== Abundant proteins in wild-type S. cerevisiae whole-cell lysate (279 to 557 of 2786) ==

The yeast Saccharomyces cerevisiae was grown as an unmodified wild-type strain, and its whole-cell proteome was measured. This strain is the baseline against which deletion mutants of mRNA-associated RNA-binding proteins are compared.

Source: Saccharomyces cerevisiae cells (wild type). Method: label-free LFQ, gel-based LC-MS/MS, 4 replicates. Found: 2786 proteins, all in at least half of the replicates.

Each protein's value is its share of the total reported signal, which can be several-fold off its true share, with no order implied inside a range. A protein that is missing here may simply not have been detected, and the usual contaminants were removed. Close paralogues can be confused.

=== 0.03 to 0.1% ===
  AAP1 Alanine/arginine aminopeptidase
  ACS2 Acetyl-coenzyme A synthetase 2
  ADE16 Bifunctional purine biosynthesis protein ADE16
  ADE2 Phosphoribosylaminoimidazole carboxylase
  ADE4 Amidophosphoribosyltransferase
  ADH6 NADP-dependent alcohol dehydrogenase 6
  AIP1 Actin-interacting protein 1
  ALD4 Potassium-activated aldehyde dehydrogenase, mitochondrial
  ALD5 Aldehyde dehydrogenase 5, mitochondrial
  APA1 Protein APA1
  APE3 Aminopeptidase Y
  APT1 Adenine phosphoribosyltransferase 1
  ARO3 Phospho-2-dehydro-3-deoxyheptonate aldolase, phenylalanine-inhibited
  ARP3 Actin-related protein 3
  ARX1 Probable metalloprotease ARX1
  BMH2 Protein BMH2
  CAM1 Elongation factor 1-gamma 1
  CAR1 Arginase
  CBF5 H/ACA ribonucleoprotein complex subunit CBF5
  CCT2 T-complex protein 1 subunit beta
  CCT5 T-complex protein 1 subunit epsilon
  CCT6 T-complex protein 1 subunit zeta
  CCT7 T-complex protein 1 subunit eta
  CDC33 Eukaryotic translation initiation factor 4E
  CDS1 Phosphatidate cytidylyltransferase
  CIT1 Citrate synthase, mitochondrial
  COP1 Coatomer subunit alpha
  CPA2 Carbamoyl phosphate synthase arginine-specific large chain
  CRM1 Exportin-1
  DAK1 Dihydroxyacetone kinase 1
  DBP2 ATP-dependent RNA helicase DBP2
  DHH1 ATP-dependent RNA helicase DHH1
  DNF2 Phospholipid-transporting ATPase DNF2
  DPM1 Dolichol-phosphate mannosyltransferase
  EDE1 EH domain-containing and endocytosis protein 1
  EGD1 Nascent polypeptide-associated complex subunit beta-1
  EGD2 Nascent polypeptide-associated complex subunit alpha
  ERG11 Lanosterol 14-alpha demethylase CYP51
  ERG9 Squalene synthase ERG9
  FAA1 Long-chain-fatty-acid--CoA ligase 1
  FAA4 Long-chain-fatty-acid--CoA ligase 4
  FKS1 1,3-beta-glucan synthase component FKS1
  FPR1 FK506-binding protein 1
  FRD1 Fumarate reductase 1
  FUM1 Fumarate hydratase, mitochondrial
  FUN12 Eukaryotic translation initiation factor 5B
  FUR1 Uracil phosphoribosyltransferase
  GAS1 1,3-beta-glucanosyltransferase GAS1
  GCN20 Protein GCN20
  GCV2 Glycine dehydrogenase (decarboxylating), mitochondrial
  GDI1 Rab GDP-dissociation inhibitor
  GET3 ATPase GET3
  GFA1 Glutamine--fructose-6-phosphate aminotransferase [isomerizing]
  GLK1 Glucokinase-1
  GLR1 Glutathione reductase
  GLY1 Low specificity L-threonine aldolase
  GRE3 NADPH-dependent aldose reductase GRE3
  GVP36 Protein GVP36
  HCR1 Eukaryotic translation initiation factor 3 subunit J
  HIS1 ATP phosphoribosyltransferase
  HIS7 Imidazole glycerol phosphate synthase hisHF
  HNT1 Adenosine 5'-monophosphoramidase HNT1
  HRI1 Protein HRI1
  HSP26 Heat shock protein 26
  HSP82 ATP-dependent molecular chaperone HSP82
  HTS1 Histidine--tRNA ligase, mitochondrial
  IDH1 Isocitrate dehydrogenase [NAD] subunit 1, mitochondrial
  IDH2 Isocitrate dehydrogenase [NAD] subunit 2, mitochondrial
  KES1 Oxysterol-binding protein homolog 4
  KGD1 2-oxoglutarate dehydrogenase, mitochondrial
  LAP3 Cysteine proteinase 1, mitochondrial
  LEU4 2-isopropylmalate synthase
  LSP1 Sphingolipid long chain base-responsive protein LSP1
  LYS2 L-2-aminoadipate reductase
  LYS20 Homocitrate synthase, cytosolic isozyme
  LYS9 Saccharopine dehydrogenase [NADP(+), L-glutamate-forming]
  MAE1 NAD-dependent malic enzyme, mitochondrial
  MAP1 Methionine aminopeptidase 1
  MDH1 Malate dehydrogenase, mitochondrial
  MDN1 Midasin
  MIR1 Mitochondrial phosphate carrier protein
  MIS1 C-1-tetrahydrofolate synthase, mitochondrial
  MRH1 Protein MRH1
  MVD1 Diphosphomevalonate decarboxylase
  NAT1 N-terminal acetyltransferase A complex subunit NAT1
  NCL1 Multisite-specific tRNA:(cytosine-C(5))-methyltransferase
  NEW1 [NU+] prion formation protein 1
  NIP1 Eukaryotic translation initiation factor 3 subunit C
  NOG1 Nucleolar GTP-binding protein 1
  NOP58 Nucleolar protein 58
  NPT1 Nicotinate phosphoribosyltransferase
  NSP1 Nucleoporin NSP1
  NUG1 Nuclear GTP-binding protein NUG1
  NUP2 Nucleoporin NUP2
  PAA1 Polyamine N-acetyltransferase 1
  PDB1 Pyruvate dehydrogenase E1 component subunit beta, mitochondrial
  PDX3 Pyridoxamine 5'-phosphate oxidase
  PEP4 Saccharopepsin
  PET9 ADP,ATP carrier protein 2
  PEX25 Peroxisomal membrane protein PEX25
  PGM1 Phosphoglucomutase 1
  PGM2 Phosphoglucomutase 2
  PIL1 Sphingolipid long chain base-responsive protein PIL1
  PNC1 Nicotinamidase
  POL30 Proliferating cell nuclear antigen
  PRD1 Saccharolysin
  PRE2 Proteasome subunit beta type-5
  PRO2 Gamma-glutamyl phosphate reductase
  PRO3 Pyrroline-5-carboxylate reductase
  PRS3 Ribose-phosphate pyrophosphokinase 3
  QCR2 Cytochrome b-c1 complex subunit 2, mitochondrial
  QRI1 UDP-N-acetylglucosamine pyrophosphorylase
  RIB4 6,7-dimethyl-8-ribityllumazine synthase
  RLI1 Translation initiation factor RLI1
  RLP7 Ribosome biogenesis protein RLP7
  RNA1 Ran GTPase-activating protein 1
  RNR2 Ribonucleoside-diphosphate reductase small chain 1
  RPA135 DNA-directed RNA polymerase I subunit RPA135
  RPB2 DNA-directed RNA polymerase II subunit RPB2
  RPL6A Large ribosomal subunit protein eL6A
  RPN2 26S proteasome regulatory subunit RPN2
  RPN5 26S proteasome regulatory subunit RPN5
  RPN6 26S proteasome regulatory subunit RPN6
  RPN9 26S proteasome regulatory subunit RPN9
  RPO21 DNA-directed RNA polymerase II subunit RPB1
  RPP1A Large ribosomal subunit protein P1A
  RPP2A Large ribosomal subunit protein P2A
  RPP2B Large ribosomal subunit protein P2B
  RPS10A/RPS10B Small ribosomal subunit protein eS10A
  RPS19B Small ribosomal subunit protein eS19B
  RPS26B Small ribosomal subunit protein eS26B
  RPT2 26S proteasome regulatory subunit 4 homolog
  RPT4 26S proteasome subunit RPT4
  RPT5 26S proteasome regulatory subunit 6A
  RPT6 26S proteasome regulatory subunit 8 homolog
  RRP5 rRNA biogenesis protein RRP5
  RVB1 RuvB-like protein 1
  SAM2 S-adenosylmethionine synthase 2
  SAR1 Small COPII coat GTPase SAR1
  SBP1 Single-stranded nucleic acid-binding protein
  SEC18 Vesicular-fusion protein SEC18
  SEC21 Coatomer subunit gamma
  SEC24 Protein transport protein SEC24
  SEC26 Coatomer subunit beta
  SEC27 Coatomer subunit beta'
  SFA1 S-(hydroxymethyl)glutathione dehydrogenase
  SIS1 Protein SIS1
  SPF1 Endoplasmic reticulum transmembrane helix translocase
  SPT16 FACT complex subunit SPT16
  SRP1 Importin subunit alpha
  SRV2 Adenylyl cyclase-associated protein
  SUI2 Eukaryotic translation initiation factor 2 subunit alpha
  SUP45 Eukaryotic peptide chain release factor subunit 1
  TCP1 T-complex protein 1 subunit alpha
  TDH2 Glyceraldehyde-3-phosphate dehydrogenase 2
  TIF3 Eukaryotic translation initiation factor 4B
  TIF34 Eukaryotic translation initiation factor 3 subunit I
  TIF4631 Eukaryotic initiation factor 4F subunit p150
  TOM70 Mitochondrial import receptor subunit TOM70
  TPS2 Trehalose-phosphatase
  TRP2 Anthranilate synthase component 1
  TRP3 Multifunctional tryptophan biosynthesis protein
  TRX1 Thioredoxin-1
  TUB1 Tubulin alpha-1 chain
  TUB2 Tubulin beta chain
  UBP6 Ubiquitin carboxyl-terminal hydrolase 6
  URA5 Orotate phosphoribosyltransferase 1
  VMA5 V-type proton ATPase subunit C
  VTC1 Vacuolar transporter chaperone complex subunit 1
  VTC2 Vacuolar transporter chaperone complex subunit 2
  WRS1 Tryptophan--tRNA ligase, cytoplasmic
  XRN1 5'-3' exoribonuclease 1
  YDJ1 Mitochondrial protein import protein MAS5
  YDL124W NADPH-dependent alpha-keto amide reductase
  YLR179C Uncharacterized protein YLR179C
  YMR099C Glucose-6-phosphate 1-epimerase
  YMR315W Uncharacterized protein YMR315W
  YNR021W UPF0674 endoplasmic reticulum membrane protein YNR021W
  YOP1 Protein YOP1
  YPR1 Aldehyde reductase YPR1
  YRA1 RNA annealing protein YRA1
  YRB1 Ran-specific GTPase-activating protein 1
  ZEO1 Protein ZEO1
  ZWF1 Glucose-6-phosphate 1-dehydrogenase

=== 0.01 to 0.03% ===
  ACO2 Homocitrate dehydratase, mitochondrial
  AIM9 Altered inheritance of mitochondria protein 9, mitochondrial
  APE1 Vacuolar aminopeptidase 1
  APE4 Aspartyl aminopeptidase 4
  ARA1 D-arabinose dehydrogenase [NAD(P)+] heavy chain
  ARC35 Actin-related protein 2/3 complex subunit 2
  ARF2 ADP-ribosylation factor 2
  ARI1 NADPH-dependent aldehyde reductase ARI1
  ARP2 Actin-related protein 2
  ASP1 L-asparaginase 1
  ATP5 ATP synthase subunit 5, mitochondrial
  BAT2 Branched-chain-amino-acid aminotransferase, cytosolic
  BCY1 cAMP-dependent protein kinase regulatory subunit
  BEM2 GTPase-activating protein BEM2/IPL2
  CDC37 Hsp90 co-chaperone Cdc37
  COR1 Cytochrome b-c1 complex subunit 1, mitochondrial
  CPR3 Peptidyl-prolyl cis-trans isomerase C, mitochondrial
  DCS1 m7GpppX diphosphatase
  DUR1,2 Urea amidolyase
  ERB1 Ribosome biogenesis protein ERB1
  GCV1 Aminomethyltransferase, mitochondrial
  GPP2 Glycerol-1-phosphate phosphohydrolase 2
  GPX2 Glutathione peroxidase-like peroxiredoxin 2
  HEM15 Ferrochelatase, mitochondrial
  HHT1 Histone H3
  HMF1 Protein HMF1
  HPT1 Hypoxanthine-guanine phosphoribosyltransferase
  HRP1 Nuclear polyadenylated RNA-binding protein 4
  HSP10 10 kDa heat shock protein, mitochondrial
  HYR1 Glutathione peroxidase-like peroxiredoxin HYR1
  ILV1 Threonine dehydratase, mitochondrial
  IMD4 Inosine-5'-monophosphate dehydrogenase 4
  KTR1 Alpha-1,2 mannosyltransferase KTR1
  LEU9 2-isopropylmalate synthase 2, mitochondrial
  LIA1 Deoxyhypusine hydroxylase
  LSC1 Succinate--CoA ligase [ADP-forming] subunit alpha, mitochondrial
  LSC2 Succinate--CoA ligase [ADP-forming] subunit beta, mitochondrial
  LYS12 Homoisocitrate dehydrogenase, mitochondrial
  MCK1 Protein kinase MCK1
  MCR1 NADH-cytochrome b5 reductase 2
  MRI1 Methylthioribose-1-phosphate isomerase
  MRT4 Ribosome assembly factor MRT4
  MTD1 Methylenetetrahydrofolate dehydrogenase [NAD(+)]
  NCP1 NADPH--cytochrome P450 reductase
  NOP2 25S rRNA (cytosine(2870)-C(5))-methyltransferase
  NOP7 Pescadillo homolog
  PEP1 Vacuolar protein sorting/targeting protein VPS10
  PHO13 4-nitrophenylphosphatase
  PMT2 Dolichyl-phosphate-mannose--protein mannosyltransferase 2
  POB3 FACT complex subunit POB3
  PRE5 Proteasome subunit alpha type-6
  PRE6 Proteasome subunit alpha type-4
  PRE8 Proteasome subunit alpha type-2
  PRS5 Ribose-phosphate pyrophosphokinase 5
  PUF6 Pumilio homology domain family member 6
  PUS1 tRNA pseudouridine synthase 1
  RFA1 Replication factor A protein 1
  RKI1 Ribose-5-phosphate isomerase
  RPC40 DNA-directed RNA polymerases I and III subunit RPAC1
  RPN12 26S proteasome regulatory subunit RPN12
  RPN3 26S proteasome regulatory subunit RPN3
  RPN7 26S proteasome regulatory subunit RPN7
  RPN8 26S proteasome regulatory subunit RPN8
  RPP1B Large ribosomal subunit protein P1B
  RPT1 26S proteasome regulatory subunit 7 homolog
  SAC1 Phosphatidylinositol-3-phosphatase SAC1
  SAM4 Homocysteine S-methyltransferase 2
  SCL1 Proteasome subunit alpha type-1
  SEC23 Protein transport protein SEC23
  SEC61 Protein transport protein SEC61
  SEC63 Protein translocation protein SEC63
  SEC7 ADP-ribosylation factor guanine nucleotide-exchange factor SEC7
  SFM1 Protein arginine N-methyltransferase SFM1
  SNU13 13 kDa ribonucleoprotein-associated protein
  SOD2 Superoxide dismutase [Mn], mitochondrial
  SPT5 Transcription elongation factor SPT5
  SPT6 Transcription elongation factor SPT6
  SSB1 Ribosome-associated molecular chaperone SSB1
  SUP35 Eukaryotic peptide chain release factor GTP-binding subunit
  SXM1 Importin beta SMX1
  TCB3 Tricalbin-3
  TIF11 Eukaryotic translation initiation factor 1A
  TMA108 Protein TMA108
  TPS1 Alpha,alpha-trehalose-phosphate synthase [UDP-forming] 56 kDa subunit
  TSC13 Very-long-chain enoyl-CoA reductase
  TSL1 Trehalose synthase complex regulatory subunit TSL1
  TUF1 Elongation factor Tu, mitochondrial
  UBC4 Ubiquitin-conjugating enzyme E2 4
  UBI4 Polyubiquitin
  VMA10 V-type proton ATPase subunit G
  YER156C MYG1 protein YER156C
  YGR054W Eukaryotic translation initiation factor 2A
  YNK1 Nucleoside diphosphate kinase
  YOL098C Uncharacterized protein YOL098C
  YPL225W Protein PBDC1 homolog